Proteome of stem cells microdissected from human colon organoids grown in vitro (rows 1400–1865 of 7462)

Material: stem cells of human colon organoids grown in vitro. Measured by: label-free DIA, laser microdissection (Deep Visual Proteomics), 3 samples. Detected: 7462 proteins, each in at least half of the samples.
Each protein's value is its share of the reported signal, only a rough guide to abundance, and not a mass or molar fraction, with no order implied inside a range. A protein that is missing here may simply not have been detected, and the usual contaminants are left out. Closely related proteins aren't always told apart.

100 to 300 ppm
ACAD9 – Complex I assembly factor ACAD9, mitochondrial
ADK – Adenosine kinase
AFDN – Afadin
ALDH6A1 – Methylmalonate-semialdehyde/malonate-semialdehyde dehydrogenase [acylating], mitochondrial
ANXA1 – Annexin A1
ARHGAP1 – Rho GTPase-activating protein 1
ASL – Argininosuccinate lyase
ATP6V0D1 – V-type proton ATPase subunit d 1
ATP6V1G1 – V-type proton ATPase subunit G 1
CAPN2 – Calpain-2 catalytic subunit
CCDC7 – Coiled-coil domain-containing protein 7
CEP350 – Centrosome-associated protein 350
CLNS1A – Methylosome subunit pICln
CLPP – ATP-dependent Clp protease proteolytic subunit, mitochondrial
COL1A2 – Collagen alpha-2(I) chain
COMT – Catechol O-methyltransferase
CPSF1 – Cleavage and polyadenylation specificity factor subunit 1
CRKL – Crk-like protein
CSNK2A1 – Casein kinase II subunit alpha
CST3 – Cystatin-C
DENR – Density-regulated protein
DYNC1LI1 – Cytoplasmic dynein 1 light intermediate chain 1
DYNC1LI2 – Cytoplasmic dynein 1 light intermediate chain 2
DYNLRB1 – Dynein light chain roadblock-type 1
EIF1AY/EIF1AX – Eukaryotic translation initiation factor 1A, Y-chromosomal
EIF2A – Eukaryotic translation initiation factor 2A
ENSA – Alpha-endosulfine
FKBP9 – Peptidyl-prolyl cis-trans isomerase FKBP9
GMPPB – Mannose-1-phosphate guanylyltransferase catalytic subunit beta
HCCS – Holocytochrome c-type synthase
HLA-B – HLA class I histocompatibility antigen, B alpha chain
IGF2R – Cation-independent mannose-6-phosphate receptor
ILKAP – Integrin-linked kinase-associated serine/threonine phosphatase 2C
INF2 – Inverted formin-2
ISOC1 – Isochorismatase domain-containing protein 1
KCTD14 – BTB/POZ domain-containing protein KCTD14
LRRFIP1 – Leucine-rich repeat flightless-interacting protein 1
LSM4 – U6 snRNA-associated Sm-like protein LSm4
LYN – Tyrosine-protein kinase Lyn
METAP1 – Methionine aminopeptidase 1
MKI67 – Proliferation marker protein Ki-67
MMUT – Methylmalonyl-CoA mutase, mitochondrial
MRPL37 – Large ribosomal subunit protein mL37
MRPS16 – Small ribosomal subunit protein bS16m
MRPS2 – Small ribosomal subunit protein uS2m
MRPS23 – Small ribosomal subunit protein mS23
MX1 – Interferon-induced GTP-binding protein Mx1
NDUFS7 – NADH dehydrogenase [ubiquinone] iron-sulfur protein 7, mitochondrial
NFIL3 – Nuclear factor interleukin-3-regulated protein
NSUN2 – RNA cytosine C(5)-methyltransferase NSUN2
NUP107 – Nuclear pore complex protein Nup107
NUP50 – Nuclear pore complex protein Nup50
PCNP – PEST proteolytic signal-containing nuclear protein
PCYT1A – Choline-phosphate cytidylyltransferase A
PFDN1 – Prefoldin subunit 1
PPIE – Peptidyl-prolyl cis-trans isomerase E
PPP6R2 – Serine/threonine-protein phosphatase 6 regulatory subunit 2
PSIP1 – PC4 and SFRS1-interacting protein
PSMB3 – Proteasome subunit beta type-3
PSMD9 – 26S proteasome non-ATPase regulatory subunit 9
PTMS – Parathymosin
RAB21 – Ras-related protein Rab-21
RAD21 – Double-strand-break repair protein rad21 homolog
RAD50 – DNA repair protein RAD50
RANBP3 – Ran-binding protein 3
RDH11 – Retinol dehydrogenase 11
RHOT2 – Mitochondrial Rho GTPase 2
RPA1 – Replication protein A 70 kDa DNA-binding subunit
RPL36A – Large ribosomal subunit protein eL42
RRP9 – U3 small nucleolar RNA-interacting protein 2
SCRIB – Protein scribble homolog
SERPINB5 – Serpin B5
SF3A2 – Splicing factor 3A subunit 2
SHMT1 – Serine hydroxymethyltransferase, cytosolic
SIPA1 – Signal-induced proliferation-associated protein 1
SLC25A13 – Electrogenic aspartate/glutamate antiporter SLC25A13, mitochondrial
SMARCC2 – SWI/SNF complex subunit SMARCC2
SPTLC1 – Serine palmitoyltransferase 1
SRRM1 – Serine/arginine repetitive matrix protein 1
STK39 – STE20/SPS1-related proline-alanine-rich protein kinase
TAPBP – Tapasin
TIA1 – Cytotoxic granule associated RNA binding protein TIA1
TMEM205 – Transmembrane protein 205
TMEM43 – Transmembrane protein 43
TOR1AIP1 – Torsin-1A-interacting protein 1
TTC38 – Tetratricopeptide repeat protein 38
TTN – Titin
UBAP2L – Ubiquitin-associated protein 2-like
UCHL5 – Ubiquitin carboxyl-terminal hydrolase isozyme L5
UFD1 – Ubiquitin recognition factor in ER-associated degradation protein 1
VASP – Vasodilator-stimulated phosphoprotein
VPS33B – Vacuolar protein sorting-associated protein 33B
VWA8 – von Willebrand factor A domain-containing protein 8
WBP11 – WW domain-binding protein 11
XPNPEP1 – Xaa-Pro aminopeptidase 1
ZC3H15 – Zinc finger CCCH domain-containing protein 15
ZC3HAV1 – Zinc finger CCCH-type antiviral protein 1

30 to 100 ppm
ABHD10 – Palmitoyl-protein thioesterase ABHD10, mitochondrial
ABI1 – Abl interactor 1
ACAA1 – 3-ketoacyl-CoA thiolase, peroxisomal
ACADSB – Short/branched chain specific acyl-CoA dehydrogenase, mitochondrial
ACO1 – Cytoplasmic aconitate hydratase
ACSL1 – Long-chain-fatty-acid--CoA ligase 1
ACY1 – Aminoacylase-1
ADSL – Adenylosuccinate lyase
AGL – Glycogen debranching enzyme
AGPS – Alkyldihydroxyacetonephosphate synthase, peroxisomal
AGRN – Agrin
AIMP2 – Aminoacyl tRNA synthase complex-interacting multifunctional protein 2
AK9 – Adenylate kinase 9
AKR1B1 – Aldo-keto reductase family 1 member B1
AKR7A3 – Aldo-keto reductase family 7 member A3
ALDH4A1 – Delta-1-pyrroline-5-carboxylate dehydrogenase, mitochondrial
ANKS4B – Ankyrin repeat and SAM domain-containing protein 4B
ANP32E – Acidic leucine-rich nuclear phosphoprotein 32 family member E
ANPEP – Aminopeptidase N
ANXA6 – Annexin A6
AP3B1 – AP-3 complex subunit beta-1
AP3S1 – AP-3 complex subunit sigma-1
APOE – Apolipoprotein E
ARFGEF1 – Brefeldin A-inhibited guanine nucleotide-exchange protein 1
ARHGAP8 – Rho GTPase-activating protein 8
ARHGEF1 – Rho guanine nucleotide exchange factor 1
ARHGEF2 – Rho guanine nucleotide exchange factor 2
ARPP19 – cAMP-regulated phosphoprotein 19
ARRB1 – Beta-arrestin-1
ASF1A – Histone chaperone ASF1A
ASNS – Asparagine synthetase [glutamine-hydrolyzing]
ATP6AP1 – V-type proton ATPase subunit S1
ATP6V1E1 – V-type proton ATPase subunit E 1
BAX – Apoptosis regulator BAX
BAZ1B – Tyrosine-protein kinase BAZ1B
BDH1 – D-beta-hydroxybutyrate dehydrogenase, mitochondrial
BIN1 – Myc box-dependent-interacting protein 1
BLTP2 – Bridge-like lipid transfer protein family member 2
BLVRB – Flavin reductase (NADPH)
BPNT1 – 3'(2'),5'-bisphosphate nucleotidase 1
BRK1 – Protein BRICK1
CARHSP1 – Calcium-regulated heat-stable protein 1
CARS1 – Cysteine--tRNA ligase, cytoplasmic
CARS2 – Probable cysteine--tRNA ligase, mitochondrial
CASK – Peripheral plasma membrane protein CASK
CCDC124 – Coiled-coil domain-containing protein 124
CCDC47 – PAT complex subunit CCDC47
CCDC6 – Coiled-coil domain-containing protein 6
CD2AP – CD2-associated protein
CD46 – Membrane cofactor protein
CDH3 – Cadherin-3
CDK5RAP3 – CDK5 regulatory subunit-associated protein 3
CDKN2AIP – CDKN2A-interacting protein
CELF1 – CUGBP Elav-like family member 1
CEMIP2 – Cell surface hyaluronidase CEMIP2
CEP85 – Centrosomal protein of 85 kDa
CHLSN – Protein cholesin
CHMP1B – Charged multivesicular body protein 1b
CHMP2B – Charged multivesicular body protein 2b
CIT – Citron Rho-interacting kinase
CLIC4 – Chloride intracellular channel protein 4
CLIP2 – CAP-Gly domain-containing linker protein 2
CLTB – Clathrin light chain B
CLUH – Clustered mitochondria protein homolog
CMAS – N-acylneuraminate cytidylyltransferase
CNOT1 – CCR4-NOT transcription complex subunit 1
COASY – Bifunctional coenzyme A synthase
COL18A1 – Collagen alpha-1(XVIII) chain
COL1A1 – Collagen alpha-1(I) chain
COLGALT1 – Procollagen galactosyltransferase 1
COPS3 – COP9 signalosome complex subunit 3
COPS4 – COP9 signalosome complex subunit 4
COPS6 – COP9 signalosome complex subunit 6
COQ9 – Ubiquinone biosynthesis protein COQ9, mitochondrial
CORO1A – Coronin-1A
CORO7 – Coronin-7
COX7C – Cytochrome c oxidase subunit 7C, mitochondrial
CPOX – Oxygen-dependent coproporphyrinogen-III oxidase, mitochondrial
CPSF7 – Cleavage and polyadenylation specificity factor subunit 7
CPT2 – Carnitine O-palmitoyltransferase 2, mitochondrial
CSNK1A1 – Casein kinase I isoform alpha
CSTF3 – Cleavage stimulation factor subunit 3
CTBP2 – C-terminal-binding protein 2
CTPS1 – CTP synthase 1
CYRIB – CYFIP-related Rac1 interactor B
DCPS – m7GpppX diphosphatase
DCTN1 – Dynactin subunit 1
DDI2 – Protein DDI1 homolog 2
DDRGK1 – DDRGK domain-containing protein 1
DDX19A – ATP-dependent RNA helicase DDX19A
DDX27 – Probable ATP-dependent RNA helicase DDX27
DDX47 – Probable ATP-dependent RNA helicase DDX47
DDX54 – ATP-dependent RNA helicase DDX54
DECR2 – Peroxisomal 2,4-dienoyl-CoA reductase [(3E)-enoyl-CoA-producing]
DENND4C – DENN domain-containing protein 4C
DES – Desmin
DHRS1 – Dehydrogenase/reductase SDR family member 1
DIAPH1 – Protein diaphanous homolog 1
DNAJB11 – DnaJ homolog subfamily B member 11
DNAJC11 – DnaJ homolog subfamily C member 11
DNAJC7 – DnaJ homolog subfamily C member 7
DNAJC9 – DnaJ homolog subfamily C member 9
DPP3 – Dipeptidyl peptidase 3
EBNA1BP2 – Probable rRNA-processing protein EBP2
ECPAS – Proteasome adapter and scaffold protein ECM29
EEF1E1 – Eukaryotic translation elongation factor 1 epsilon-1
EIF2B5 – Translation initiation factor eIF2B subunit epsilon
EIPR1 – EARP and GARP complex-interacting protein 1
ELOC – Elongin-C
EMC1 – ER membrane protein complex subunit 1
EML2 – Echinoderm microtubule-associated protein-like 2
ENAH – Protein enabled homolog
EPHB3 – Ephrin type-B receptor 3
EPHX2 – Bifunctional epoxide hydrolase 2
ERLIN1 – Erlin-1
ESYT2 – Extended synaptotagmin-2
EVPL – Envoplakin
EXOC4 – Exocyst complex component 4
F11R – Junctional adhesion molecule A
F13A1 – Coagulation factor XIII A chain
FBLIM1 – Filamin-binding LIM protein 1
FIS1 – Mitochondrial fission 1 protein
FLII – Protein flightless-1 homolog
FLOT1 – Flotillin-1
FLOT2 – Flotillin-2
FTSJ3 – pre-rRNA 2'-O-ribose RNA methyltransferase FTSJ3
GAK – Cyclin-G-associated kinase
GALK1 – Galactokinase
GALNT12 – Polypeptide N-acetylgalactosaminyltransferase 12
GALNT2 – Polypeptide N-acetylgalactosaminyltransferase 2
GCA – Grancalcin
GCDH – Glutaryl-CoA dehydrogenase, mitochondrial
GLS – Glutaminase kidney isoform, mitochondrial
GMFB – Glia maturation factor beta
GNL1 – Guanine nucleotide-binding protein-like 1
GOLGB1 – Golgin subfamily B member 1
GOLM1 – Golgi membrane protein 1
GPD1L – Glycerol-3-phosphate dehydrogenase 1-like protein
GPD2 – Glycerol-3-phosphate dehydrogenase, mitochondrial
GPS1 – COP9 signalosome complex subunit 1
GRK2 – Beta-adrenergic receptor kinase 1
GTF2F1 – General transcription factor IIF subunit 1
H1-10 – Histone H1.10
HACD3 – Very-long-chain (3R)-3-hydroxyacyl-CoA dehydratase 3
HEXB – Beta-hexosaminidase subunit beta
HGS – Hepatocyte growth factor-regulated tyrosine kinase substrate
HIBADH – 3-hydroxyisobutyrate dehydrogenase, mitochondrial
HNRNPLL – Heterogeneous nuclear ribonucleoprotein L-like
HSD17B8 – (3R)-3-hydroxyacyl-CoA dehydrogenase
HSPA4L – Heat shock 70 kDa protein 4L
IDH3B – Isocitrate dehydrogenase [NAD] subunit beta, mitochondrial
IDI1 – Isopentenyl-diphosphate Delta-isomerase 1
IGBP1 – Immunoglobulin-binding protein 1
IGF2BP3 – Insulin-like growth factor 2 mRNA-binding protein 3
IGLL5 – Immunoglobulin lambda-like polypeptide 5
IK – Protein Red
INPP5F – Phosphatidylinositide phosphatase SAC2
IPO9 – Importin-9
KPNA2 – Importin subunit alpha-1
KRAS – GTPase KRas
LAMP1 – Lysosome-associated membrane glycoprotein 1
LDHAL6B – L-lactate dehydrogenase A-like 6B
LGALS7 – Galectin-7
LSM2 – U6 snRNA-associated Sm-like protein LSm2
LSM7 – U6 snRNA-associated Sm-like protein LSm7
LUC7L2 – Putative RNA-binding protein Luc7-like 2
MAL2 – Protein MAL2
MANF – Mesencephalic astrocyte-derived neurotrophic factor
MAPRE2 – Microtubule-associated protein RP/EB family member 2
MBOAT7 – Membrane-bound acylglycerophosphatidylinositol O-acyltransferase MBOAT7
MCTS1 – Malignant T-cell-amplified sequence 1
MFAP1 – Microfibrillar-associated protein 1
MISP3 – Uncharacterized protein MISP3
MMAB – Corrinoid adenosyltransferase MMAB
MPZL1 – Myelin protein zero-like protein 1
MRE11 – Double-strand break repair protein MRE11
MRPL19 – Large ribosomal subunit protein bL19m
MRPL20 – Large ribosomal subunit protein bL20m
MRPL24 – Large ribosomal subunit protein uL24m
MRPL40 – Large ribosomal subunit protein mL40
MRPL41 – Large ribosomal subunit protein mL41
MRPL47 – Large ribosomal subunit protein uL29m
MRPL49 – Large ribosomal subunit protein mL49
MRPS10 – Small ribosomal subunit protein uS10m
MRPS18A – Large ribosomal subunit protein mL66
MRPS22 – Small ribosomal subunit protein mS22
MRPS24 – Small ribosomal subunit protein uS3m
MRPS28 – Small ribosomal subunit protein bS1m
MRPS31 – Small ribosomal subunit protein mS31
MRPS6 – Small ribosomal subunit protein bS6m
MRRF – Ribosome-recycling factor, mitochondrial
MRTO4 – mRNA turnover protein 4 homolog
MSH6 – DNA mismatch repair protein Msh6
MSI2 – RNA-binding protein Musashi homolog 2
MSN – Moesin
MTAP – S-methyl-5'-thioadenosine phosphorylase
MTHFD1L – Monofunctional C1-tetrahydrofolate synthase, mitochondrial
MYDGF – Myeloid-derived growth factor
MYH11 – Myosin-11
NAA10 – N-alpha-acetyltransferase 10
NAGK – N-acetyl-D-glucosamine kinase
NAPA – Alpha-soluble NSF attachment protein
NAPG – Gamma-soluble NSF attachment protein
NCBP2 – Nuclear cap-binding protein subunit 2
NCKAP1 – Nck-associated protein 1
NDRG2 – Protein NDRG2
NDUFA5 – NADH dehydrogenase [ubiquinone] 1 alpha subcomplex subunit 5
NDUFAF2 – NADH dehydrogenase [ubiquinone] 1 alpha subcomplex assembly factor 2
NDUFB5 – NADH dehydrogenase [ubiquinone] 1 beta subcomplex subunit 5, mitochondrial
NDUFS4 – NADH dehydrogenase [ubiquinone] iron-sulfur protein 4, mitochondrial
NDUFS6 – NADH dehydrogenase [ubiquinone] iron-sulfur protein 6, mitochondrial
NELFB – Negative elongation factor B
NELFE – Negative elongation factor E
NHSL3 – NHS-like protein 3
NMT1 – Glycylpeptide N-tetradecanoyltransferase 1
NOB1 – RNA-binding protein NOB1
NOG – Noggin
NOP16 – Nucleolar protein 16
NSFL1C – NSFL1 cofactor p47
NT5DC1 – 5'-nucleotidase domain-containing protein 1
NUDT5 – ADP-sugar pyrophosphatase
NUP160 – Nuclear pore complex protein Nup160
NUP214 – Nuclear pore complex protein Nup214
NUP62 – Nuclear pore glycoprotein p62
NUP98 – Nuclear pore complex protein Nup98-Nup96
OPA1 – Dynamin-like GTPase OPA1, mitochondrial
OXA1L – Mitochondrial inner membrane protein OXA1L
OXSR1 – Serine/threonine-protein kinase OSR1
PAK1 – Serine/threonine-protein kinase PAK 1
PCK1 – Phosphoenolpyruvate carboxykinase, cytosolic [GTP]
PCNX4 – Pecanex-like protein 4
PDCD11 – Protein RRP5 homolog
PDE12 – 2',5'-phosphodiesterase 12
PDHX – Pyruvate dehydrogenase protein X component, mitochondrial
PDIA5 – Protein disulfide-isomerase A5
PDK3 – [Pyruvate dehydrogenase (acetyl-transferring)] kinase isozyme 3, mitochondrial
PEF1 – Peflin
PES1 – Pescadillo homolog
PFDN5 – Prefoldin subunit 5
PFKM – ATP-dependent 6-phosphofructokinase, muscle type
PGM3 – Phosphoacetylglucosamine mutase
PGRMC2 – Membrane-associated progesterone receptor component 2
PHF5A – PHD finger-like domain-containing protein 5A
PICALM – Phosphatidylinositol-binding clathrin assembly protein
PIN1 – Peptidyl-prolyl cis-trans isomerase NIMA-interacting 1
PITPNB – Phosphatidylinositol transfer protein beta isoform
PLAA – Phospholipase A-2-activating protein
PLCB3 – 1-phosphatidylinositol 4,5-bisphosphate phosphodiesterase beta-3
PLGRKT – Plasminogen receptor (KT)
PLIN3 – Perilipin-3
PLOD1 – Procollagen-lysine,2-oxoglutarate 5-dioxygenase 1
PLOD3 – Multifunctional procollagen lysine hydroxylase and glycosyltransferase LH3
PLPP2 – Phospholipid phosphatase 2
PMPCA – Mitochondrial-processing peptidase subunit alpha
POLR1C – DNA-directed RNA polymerases I and III subunit RPAC1
POLR2B – DNA-directed RNA polymerase II subunit RPB2
PPIF – Peptidyl-prolyl cis-trans isomerase F, mitochondrial
PPIH – Peptidyl-prolyl cis-trans isomerase H
PPIL1 – Peptidyl-prolyl cis-trans isomerase-like 1
PPP1CC – Serine/threonine-protein phosphatase PP1-gamma catalytic subunit
PPP1R12A – Protein phosphatase 1 regulatory subunit 12A
PPP1R7 – Protein phosphatase 1 regulatory subunit 7
PQBP1 – Polyglutamine-binding protein 1
PREB – Guanine nucleotide-exchange factor SEC12
PRP4K – Serine/threonine-protein kinase PRP4 homolog
PSAT1 – Phosphoserine aminotransferase
PSMG1 – Proteasome assembly chaperone 1
PTCD3 – Small ribosomal subunit protein mS39
PTPN11 – Tyrosine-protein phosphatase non-receptor type 11
PYCR2 – Pyrroline-5-carboxylate reductase 2
PYM1 – Partner of Y14 and mago
RAB1B – Ras-related protein Rab-1B
RAB35 – Ras-related protein Rab-35
RAB3GAP2 – Rab3 GTPase-activating protein non-catalytic subunit
RAB5A – Ras-related protein Rab-5A
RABGGTA – Geranylgeranyl transferase type-2 subunit alpha
RAD23A – UV excision repair protein RAD23 homolog A
RAE1 – mRNA export factor RAE1
RBM10 – RNA-binding protein 10
RBM12 – RNA-binding protein 12
RBM17 – Splicing factor 45
RBM28 – RNA-binding protein 28
RNF40 – E3 ubiquitin-protein ligase BRE1B
ROCK2 – Rho-associated protein kinase 2
RPE – Ribulose-phosphate 3-epimerase
RRP12 – RRP12-like protein
RTN3 – Reticulon-3
S100A16 – Protein S100-A16
S100A9 – Protein S100-A9
SAE1 – SUMO-activating enzyme subunit 1
SART1 – U4/U6.U5 tri-snRNP-associated protein 1
SBF1 – Myotubularin-related protein 5
SCAMP1 – Secretory carrier-associated membrane protein 1
SCARB2 – Lysosome membrane protein 2
SCCPDH – Saccharopine dehydrogenase-like oxidoreductase
SDF4 – 45 kDa calcium-binding protein
SEC23B – Protein transport protein Sec23B
SELENOH – Selenoprotein H
SEPHS1 – Selenide, water dikinase 1
SH3BGRL3 – SH3 domain-binding glutamic acid-rich-like protein 3
SH3GLB2 – Endophilin-B2
SLC1A5 – Neutral amino acid transporter B(0)
SLC25A10 – Mitochondrial dicarboxylate carrier
SLC35B2 – Adenosine 3'-phospho 5'-phosphosulfate transporter 1
SLK – STE20-like serine/threonine-protein kinase
SMARCB1 – SWI/SNF-related matrix-associated actin-dependent regulator of chromatin subfamily B member 1
SMARCC1 – SWI/SNF complex subunit SMARCC1
SNAP23 – Synaptosomal-associated protein 23
SNTB1 – Beta-1-syntrophin
SPINT1 – Kunitz-type protease inhibitor 1
SRM – Spermidine synthase
SRPK1 – SRSF protein kinase 1
SRPRB – Signal recognition particle receptor subunit beta
SRSF5 – Serine/arginine-rich splicing factor 5
ST14 – Suppressor of tumorigenicity 14 protein
STIM1 – Stromal interaction molecule 1
STX7 – Syntaxin-7
SUPT4H1 – Transcription elongation factor SPT4
SYAP1 – Synapse-associated protein 1
SYNE1 – Nesprin-1
SYNE2 – Nesprin-2
SYPL1 – Synaptophysin-like protein 1
TBC1D15 – TBC1 domain family member 15
TBC1D4 – TBC1 domain family member 4
TBCC – Tubulin-specific chaperone C
TBCD – Tubulin-specific chaperone D
TBRG4 – FAST kinase domain-containing protein 4
TGFBI – Transforming growth factor-beta-induced protein ig-h3
THOC3 – THO complex subunit 3
THYN1 – Thymocyte nuclear protein 1
TIMM13 – Mitochondrial import inner membrane translocase subunit Tim13
TJP1 – Tight junction protein 1
TM9SF3 – Transmembrane 9 superfamily member 3
TMCO1 – Calcium load-activated calcium channel
TMT1B – Thiol S-methyltransferase TMT1B
TNPO3 – Transportin-3
TOMM22 – Mitochondrial import receptor subunit TOM22 homolog
TOMM34 – Mitochondrial import receptor subunit TOM34
TOP2A – DNA topoisomerase 2-alpha
TP53I3 – Quinone oxidoreductase PIG3
TPD52L2 – Tumor protein D54
TPT1 – Translationally-controlled tumor protein
TRAPPC3 – Trafficking protein particle complex subunit 3
TRPM4 – Transient receptor potential cation channel subfamily M member 4
TSC22D1 – TSC22 domain family protein 1
TSFM – Elongation factor Ts, mitochondrial
TSG101 – Tumor susceptibility gene 101 protein
TSN – Translin
TTC13 – Tetratricopeptide repeat protein 13
TUBB2B – Tubulin beta-2B chain
TUT4 – Terminal uridylyltransferase 4
TUT7 – Terminal uridylyltransferase 7
TXLNA – Alpha-taxilin
UBE2K – Ubiquitin-conjugating enzyme E2 K
UBE2L3 – Ubiquitin-conjugating enzyme E2 L3
UBE2O – (E3-independent) E2 ubiquitin-conjugating enzyme
UBXN1 – UBX domain-containing protein 1
UFC1 – Ubiquitin-fold modifier-conjugating enzyme 1
UGT8 – 2-hydroxyacylsphingosine 1-beta-galactosyltransferase
UROD – Uroporphyrinogen decarboxylase
USH1C – Harmonin
USP10 – Ubiquitin carboxyl-terminal hydrolase 10
USP39 – Ubiquitin carboxyl-terminal hydrolase 39
VPS25 – Vacuolar protein-sorting-associated protein 25
WARS1 – Tryptophan--tRNA ligase, cytoplasmic
WDR18 – WD repeat-containing protein 18
WDR43 – WD repeat-containing protein 43
ZC3H11A – Zinc finger CCCH domain-containing protein 11A
ZFR – Zinc finger RNA-binding protein